PADG_04603, Spermidine synthase, Paracoccidioides brasiliensis [C1GC81]

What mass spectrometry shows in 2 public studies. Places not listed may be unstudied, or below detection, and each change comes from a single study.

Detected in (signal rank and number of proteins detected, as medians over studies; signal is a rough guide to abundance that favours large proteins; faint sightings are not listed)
* yeast cells: #100 of 1200 (1 study)
* cultured cells: #140 of 1800 (1 study)

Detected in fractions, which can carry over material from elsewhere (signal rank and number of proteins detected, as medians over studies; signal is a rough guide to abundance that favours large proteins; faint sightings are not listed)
* cultured cells, extracellular vesicles: #140 of 660 (1 study)